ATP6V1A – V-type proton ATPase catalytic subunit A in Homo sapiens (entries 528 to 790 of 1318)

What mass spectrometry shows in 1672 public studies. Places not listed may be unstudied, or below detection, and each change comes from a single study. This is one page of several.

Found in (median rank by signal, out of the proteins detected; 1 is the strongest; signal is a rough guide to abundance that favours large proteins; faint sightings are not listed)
* DLD-1 cells; no. 680 of 3800 (9 studies, middle half 510 to 850)
* A549-ACE2 cells (Homo sapiens with Severe acute respiratory syndrome coronavirus 2); no. 830 of 5700 (3 studies, 770 to 910)
* NCH82 cells; no. 560 of 2600 (1 study)
* mobilized peripheral blood CD34+ cells; no. 1000 of 8300 (1 study)
* SNU-C5 cells (Homo sapiens with Escherichia coli); no. 1100 of 9100 (1 study)
* imBMEP-A cells; no. 660 of 3500 (1 study)
* PLB-985 cells; no. 850 of 5900 (1 study)
* MV4-11 cells; no. 880 of 6300 (6 studies, 540 to 1100)
* SF188 cells; no. 580 of 2800 (1 study)
* gastric cancer cell lines; no. 960 of 7500 (1 study)
* JJN-3 cells; no. 1000 of 8400 (1 study)
* BT-474 cells; no. 850 of 5800 (4 studies, 360 to 1000)
* UT-7 cells; no. 850 of 5900 (1 study)
* U2OS cells; no. 780 of 4800 (20 studies, middle half 520 to 900)
* ACHN cells; no. 660 of 3400 (1 study)
* white blood cells; no. 520 of 2100 (2 studies, 400 to 640)
* CCRF-CEM cells; no. 680 of 3600 (1 study)
* HEK293 cells; no. 830 of 5400 (53 studies, middle half 690 to 970)
* kidney stone; no. 230 of 400 (1 study)
* dermal microvascular endothelial cells; no. 920 of 6700 (2 studies, 780 to 1100)
* P12-ICHIKAWA cells; no. 650 of 3300 (1 study)
* urothelial tumoroids; no. 700 of 3800 (1 study)
* HepG2 cells; no. 870 of 5800 (21 studies, middle half 700 to 1100)
* H1299 cells; no. 970 of 7300 (3 studies, 760 to 1600)
* gastric tumor stroma; no. 450 of 1500 (1 study)
* brain capillary; no. 220 of 390 (1 study)
* double-positive cells; no. 860 of 5800 (1 study)
* HEK293T cells; no. 800 of 4900 (49 studies, middle half 630 to 970)
* HL-60 cells; no. 770 of 4600 (6 studies, 370 to 1500)
* articular chondrocytes; no. 970 of 7200 (1 study)
* CD4+CCR6+ T cells; no. 810 of 5000 (1 study)
* neural progenitor cells; no. 870 of 5700 (5 studies, 420 to 1200)
* SK-N-BE(2) cells (Homo sapiens with Human alphaherpesvirus 3); no. 860 of 5600 (1 study)
* SU.86.86 cells; no. 1000 of 7900 (1 study)
* LN-229 cells; no. 510 of 2000 (2 studies, 380 to 640)
* HUVEC-CS cells; no. 890 of 5900 (1 study)
* DU145 cells; no. 910 of 6200 (2 studies, 700 to 1100)
* T-ALL cells; no. 1000 of 7500 (1 study)
* KM12C cells; no. 950 of 6800 (1 study)
* MOLM-13 cells; no. 810 of 4800 (4 studies, 560 to 920)
* hepatic progenitor cells; no. 680 of 3400 (1 study)
* head and neck squamous cell carcinoma tumor; no. 1100 of 9200 (1 study)
* fibroblasts (Homo sapiens with Human betaherpesvirus 5); no. 970 of 6900 (1 study)
* NIH:OVCAR-3 cells; no. 820 of 4900 (1 study)
* umbilical vein endothelial cells; no. 760 of 4100 (6 studies, 470 to 910)
* mural thrombus; no. 490 of 1700 (1 study)
* trophectoderm stem cells; no. 650 of 3000 (1 study)
* SK-N-SH cells (Homo sapiens with West Nile virus); no. 670 of 3200 (1 study)
* MOLT-16 cells; no. 690 of 3400 (1 study)
* right atrium; no. 860 of 5200 (2 studies)
* QH cells; no. 710 of 3500 (1 study)
* stem cell-derived cerebral organoids; no. 890 of 5600 (1 study)
* HEK293T cells (Homo sapiens with Severe acute respiratory syndrome coronavirus 2); no. 870 of 5200 (1 study)
* SNU-C5 cells; no. 1100 of 8000 (1 study)
* brown adipocytes; no. 660 of 3100 (1 study)
* CD8+ CAR-T cells; no. 960 of 6400 (1 study)
* N/TERT-1 keratinocytes; no. 1000 of 6900 (1 study)
* iPSC-derived cardiac cells; no. 1000 of 6800 (1 study)
* carotid artery; no. 560 of 2200 (1 study)
* myoblasts; no. 620 of 2700 (2 studies, 380 to 870)
* glomeruli; no. 480 of 1600 (3 studies, 210 to 650)
* naive B cells; no. 700 of 3300 (2 studies, 680 to 710)
* tear fluid and conjunctival cells; no. 400 of 1100 (1 study)
* SUM159PT cells; no. 910 of 5600 (6 studies, 640 to 1100)
* urinary bladder; no. 680 of 3100 (2 studies, 250 to 1100)
* NCI-H929 cells; no. 1100 of 8500 (1 study)
* MIA PaCa-2 cells; no. 880 of 5100 (13 studies, middle half 690 to 1100)
* left atrium; no. 900 of 5300 (1 study)
* H4 neuroglioma cells; no. 730 of 3500 (1 study)
* nasal secretions; no. 460 of 1400 (1 study)
* MFM223 and MDA-MB-231 cells; no. 1000 of 6900 (1 study)
* A549-ACE2 cells (Homo sapiens with Severe acute respiratory syndrome-related coronavirus); no. 940 of 5700 (1 study)
* A375R cells; no. 940 of 5600 (1 study)
* RS4;11 cells; no. 950 of 5800 (1 study)
* esophagus; no. 660 of 2800 (6 studies, 480 to 830)
* SW1990 cells; no. 1000 of 7000 (1 study)
* leukocytes; no. 370 of 880 (1 study)
* 1BR3-hTERT cells; no. 1100 of 7400 (1 study)
* HCC827 cells; no. 840 of 4500 (2 studies, 400 to 1300)
* SKOV3-IP1 cells; no. 1000 of 6300 (1 study)
* LS174T cells; no. 860 of 4700 (2 studies, 700 to 1000)
* HT-29 cells; no. 1100 of 7100 (6 studies, 540 to 2000)
* neural stem cells; no. 1200 of 8400 (2 studies, 1100 to 1200)
* frontal lobe; no. 690 of 3000 (1 study)
* lung microvascular endothelial cells; no. 860 of 4600 (1 study)
* bronchial epithelial cells; no. 770 of 3700 (3 studies, 430 to 850)
* triple-negative breast cancer cells; no. 610 of 2300 (1 study)
* glomerulus; no. 540 of 1800 (5 studies, 330 to 720)
* keratinocytes; no. 820 of 4100 (6 studies, 380 to 910)
* Flp-In T-REx 293 cells; no. 1200 of 8300 (1 study)
* ChiPS4 cells; no. 800 of 3900 (1 study)
* AsPC-1 cells; no. 810 of 4000 (3 studies, 700 to 980)
* ECRF24 cells; no. 740 of 3300 (1 study)
* cardiac organoids; no. 940 of 5200 (2 studies, 900 to 980)
* chronic lymphocytic leukemia cells; no. 800 of 3800 (3 studies, 540 to 1100)
* colorectal cancer organoids; no. 880 of 4600 (4 studies, 480 to 1200)
* PEER cells; no. 760 of 3400 (1 study)
* chorionic villi; no. 440 of 1100 (2 studies, 410 to 470)
* anterior lens capsule; no. 960 of 5500 (1 study)
* epithelial cells; no. 700 of 2900 (1 study)
* cartilage chondrocytes; no. 720 of 3100 (1 study)
* NCI-H2030 cells; no. 980 of 5600 (2 studies, 870 to 1100)
* placental villi (Homo sapiens with Zika virus); no. 740 of 3200 (1 study)
* iPSC-derived cardiomyocyte differentiation culture; no. 860 of 4400 (1 study)
* placenta; no. 520 of 1600 (3 studies, 360 to 860)
* HPB-ALL cells; no. 750 of 3200 (1 study)
* LOUCY cells; no. 790 of 3600 (1 study)
* BT12 cells; no. 640 of 2400 (1 study)
* soleus muscle; no. 900 of 4700 (2 studies, 520 to 1300)
* SNU-387 cells; no. 1000 of 6300 (2 studies, 1000 to 1100)
* peripheral nerve; no. 280 of 450 (1 study)
* HCC1937 cells; no. 840 of 4100 (1 study)
* hair shaft; no. 280 of 440 (1 study)
* tumor; no. 1000 of 6200 (1 study)
* semen; no. 560 of 1800 (1 study)
* SW48 cells; no. 770 of 3400 (1 study)
* exocrine pancreas parenchyma; no. 660 of 2500 (1 study)
* exocrine pancreas; no. 1000 of 5800 (2 studies, 730 to 1300)
* SQ20B cells; no. 760 of 3200 (1 study)
* BEAS-2B cells; no. 960 of 5100 (2 studies, 760 to 1100)
* OV81.2 cells; no. 1100 of 7200 (1 study)
* iPS cells; no. 780 of 3400 (5 studies, 510 to 970)
* lymphoma cell lines; no. 1300 of 9100 (1 study)
* AC16 cells; no. 1100 of 6500 (2 studies, 930 to 1200)
* A431 cells; no. 1100 of 6200 (4 studies, 920 to 1200)
* IMR-90 cells; no. 1200 of 7500 (1 study)
* activated CD4+ T cells; no. 790 of 3400 (1 study)
* DKFZ-BT40 cells; no. 1000 of 5600 (1 study)
* oral squamous cell carcinoma tissue; no. 560 of 1700 (1 study)
* MCF-7 cells; no. 880 of 4200 (35 studies, middle half 750 to 1100)
* MKN cells; no. 640 of 2200 (1 study)
* NCI-H23 cells; no. 1000 of 5400 (2 studies, 930 to 1100)
* intestinal organoid monolayers (Homo sapiens with microbial community); no. 1100 of 6300 (1 study)
* HaCaT cells (Homo sapiens with Human alphaherpesvirus 1); no. 1000 of 5800 (1 study)
* pancreatic cancer cells; no. 1100 of 6300 (3 studies, 450 to 1300)
* H441 cells; no. 1200 of 7600 (3 studies, 1000 to 1700)
* AGS cells; no. 1000 of 5300 (3 studies, 800 to 1200)
* HMy2.C1R cells; no. 1200 of 7700 (1 study)
* Huh7 cells (Homo sapiens with Severe acute respiratory syndrome coronavirus 2); no. 1100 of 5900 (2 studies, 710 to 1400)
* sputum; no. 590 of 1800 (3 studies, 500 to 620)
* breast; no. 660 of 2300 (6 studies, 360 to 1200)
* meningioma; no. 550 of 1600 (2 studies, 520 to 590)
* HFE145 cells; no. 680 of 2400 (1 study)
* JeKo-1 cells; no. 1000 of 5500 (1 study)
* thoracic aorta; no. 1200 of 6800 (1 study)
* memory T cells; no. 1000 of 5500 (1 study)
* BxPC-3 cells; no. 810 of 3300 (3 studies, 800 to 860)
* pluripotent stem cells; no. 1100 of 5600 (1 study)
* NUGC cells; no. 670 of 2200 (1 study)
* LNCaP-abl cells; no. 610 of 1900 (1 study)
* Caki-2 cells; no. 810 of 3300 (1 study)
* T24 cells; no. 930 of 4400 (4 studies, 330 to 1600)
* OV231 cells; no. 1200 of 7200 (1 study)
* KARPAS-45 cells; no. 820 of 3400 (1 study)
* iPSC-derived cardiomyocytes; no. 960 of 4600 (8 studies, middle half 770 to 1100)
* 786-O cells; no. 490 of 1200 (2 studies, 130 to 850)
* OVCAR-3 cells; no. 1200 of 7300 (3 studies, 950 to 1800)
* striatum; no. 410 of 840 (1 study)
* skeletal muscle organoids; no. 430 of 920 (1 study)
* prostate; no. 720 of 2500 (3 studies, 560 to 980)
* diffuse intrinsic pontine glioma cells; no. 730 of 2600 (1 study)
* OCI-Ly1 cells; no. 1300 of 7900 (1 study)
* rectal cancer; no. 910 of 4000 (1 study)
* liver; no. 980 of 4700 (21 studies, middle half 850 to 1300)
* Panc-1 cells; no. 1100 of 5600 (8 studies, middle half 1000 to 1200)
* dermal interstitial fluid; no. 520 of 1300 (1 study)
* T cells; no. 880 of 3700 (7 studies, 450 to 1300)
* HGEK-16 gingival keratinocytes (Homo sapiens with Aggregatibacter actinomycetemcomitans); no. 840 of 3300 (1 study)
* ileum; no. 870 of 3500 (1 study)
* placental villi; no. 830 of 3200 (1 study)
* neural stem cell spheroids; no. 750 of 2600 (1 study)
* WPMY-1 cells; no. 810 of 3100 (1 study)
* hESC-derived organoids; no. 1200 of 7200 (1 study)
* hCMEC/D3 cells; no. 1100 of 5500 (2 studies, 720 to 1500)
* A549 cells (Homo sapiens with Severe acute respiratory syndrome coronavirus 2); no. 940 of 4100 (4 studies, 390 to 980)
* bronchoalveolar lavage fluid; no. 840 of 3200 (2 studies, 630 to 1000)
* sweat; no. 450 of 920 (2 studies, 440 to 450)
* KGN cells; no. 950 of 4100 (3 studies, 740 to 1300)
* SK-HEP-1 cells; no. 890 of 3600 (1 study)
* MCF10A cells; no. 1000 of 4500 (10 studies, middle half 760 to 1200)
* Hs 766T cells; no. 730 of 2400 (2 studies, 650 to 810)
* MDA-MB-231 cells; no. 1000 of 4700 (35 studies, middle half 780 to 1200)
* HGEK-16 gingival keratinocytes (Homo sapiens with Aggregatibacter aphrophilus); no. 860 of 3300 (1 study)
* small intestine epithelium; no. 440 of 890 (1 study)
* HFE cells; no. 610 of 1700 (1 study)
* spleen; no. 850 of 3200 (1 study)
* HGEK-16 gingival keratinocytes (Homo sapiens with Aggregatibacter aphrophilus with Aggregatibacter actinomycetemcomitans); no. 870 of 3300 (1 study)
* pancreatic tumor stroma; no. 660 of 1900 (1 study)
* OVCAR-8 cells; no. 1200 of 6000 (3 studies, 820 to 1400)
* IGROV1 cells; no. 1100 of 5200 (1 study)
* ERα-CALUX cells; no. 1000 of 4700 (1 study)
* naive T cells; no. 1100 of 5400 (1 study)
* JSQ-3 cells; no. 870 of 3300 (1 study)
* SCC-25 cells; no. 870 of 3300 (1 study)
* liver microtissues; no. 560 of 1300 (1 study)
* AMO-1 cells; no. 970 of 3900 (2 studies, 760 to 1200)
* induced regulatory T cells; no. 910 of 3500 (1 study)
* skeletal muscle fibers; no. 760 of 2400 (3 studies, 380 to 1700)
* Caki-1 cells; no. 730 of 2200 (3 studies, 700 to 730)
* OCI cells; no. 830 of 2900 (1 study)
* sperm; no. 790 of 2600 (9 studies, middle half 700 to 930)
* MDA-MB-435 cells; no. 700 of 2000 (1 study)
* Patu-T cells; no. 820 of 2800 (1 study)
* CD3+ T cells; no. 870 of 3100 (1 study)
* intestine; no. 760 of 2400 (2 studies, 130 to 1400)
* KURAMOCHI cells; no. 1100 of 5100 (1 study)
* lymph node; no. 700 of 2000 (1 study)
* HepaRG cells; no. 740 of 2200 (3 studies, 510 to 810)
* differentiated SH-SY5Y cells; no. 570 of 1300 (1 study)
* B cells; no. 850 of 2900 (3 studies, 420 to 1200)
* cultured breast cell line; no. 1300 of 6900 (1 study)
* neural retina; no. 450 of 810 (1 study)
* colon submucosa/wall; no. 870 of 3000 (1 study)
* EGI-1 cells; no. 1200 of 5800 (1 study)
* LUHMES cells; no. 1100 of 4700 (2 studies, 720 to 1500)
* C3A cells; no. 940 of 3400 (1 study)
* endometrium; no. 1000 of 4000 (1 study)
* HSB-2 cells; no. 920 of 3300 (1 study)
* prostate cancer organoids; no. 1300 of 7100 (1 study)
* left atrial appendage; no. 750 of 2200 (1 study)
* EBC-1 cells; no. 1100 of 5000 (2 studies, 560 to 1700)
* oral squamous cell carcinoma; no. 1100 of 4600 (1 study)
* infrarenal aorta; no. 780 of 2300 (1 study)
* menstrual blood-derived mesenchymal stem cells; no. 580 of 1300 (1 study)
* SK-N-SH cells (Homo sapiens with Severe acute respiratory syndrome coronavirus 2); no. 1100 of 4600 (1 study)
* air-liquid interface bronchial epithelial cultures (Homo sapiens with Rhinovirus C); no. 710 of 1900 (1 study)
* BT40 cells; no. 1100 of 4600 (1 study)
* RH36 cells; no. 1100 of 4300 (1 study)
* anus; no. 820 of 2600 (1 study)
* HPDE cells; no. 820 of 2500 (1 study)
* amnion; no. 750 of 2100 (1 study)
* HMC3 cells; no. 1500 of 8100 (2 studies, 1000 to 1900)
* dental pulp; no. 480 of 870 (1 study)
* gingiva; no. 620 of 1400 (1 study)
* ES-2 cells; no. 1100 of 4800 (1 study)
* PC-3 and PC-3M cells; no. 840 of 2600 (1 study)
* gingival crevicular fluid (Homo sapiens with microbial community); no. 820 of 2500 (1 study)
* drain fluid; no. 630 of 1500 (1 study)
* skin tumor; no. 1300 of 6500 (1 study)
* MDA-MB-436 cells; no. 670 of 1600 (1 study)
* primary hepatocytes; no. 1200 of 4900 (3 studies, 930 to 1300)
* saliva (microbial community with Homo sapiens); no. 560 of 1100 (1 study)
* RERF-LC-KJ cells; no. 960 of 3300 (1 study)
* SK-OV-3 cells; no. 1100 of 4400 (4 studies, 750 to 2400)
* conventional CD4+ T cells; no. 920 of 3000 (1 study)
* urine; no. 750 of 2000 (5 studies, 460 to 860)
* SW1463 cells; no. 1600 of 8600 (1 study)
* ventricular zone; no. 860 of 2600 (1 study)
* PSN1 cells; no. 1600 of 8900 (1 study)
* prostate tumor xenograft; no. 660 of 1500 (1 study)
* HSMM-C3 cells; no. 1100 of 4100 (1 study)
* left ventricle; no. 1200 of 5000 (5 studies, 910 to 1900)
* RCC4 cells; no. 1400 of 6300 (1 study)
* patient-derived glioblastoma cells; no. 1100 of 4100 (1 study)
* MKN45 cells; no. 840 of 2400 (1 study)
* surgical drain fluid; no. 700 of 1700 (1 study)
* SUIT-2.028 cells; no. 720 of 1700 (1 study)
* regulatory T cells; no. 960 of 3100 (1 study)
* bile; no. 770 of 2000 (2 studies, 750 to 800)
* LGG275 astrocytoma cells; no. 1300 of 5300 (1 study)
* thymus; no. 950 of 3100 (1 study)
* NCI-H1650 cells; no. 1000 of 3300 (1 study)
* hTERT-BJ-5ta fibroblasts; no. 830 of 2300 (1 study)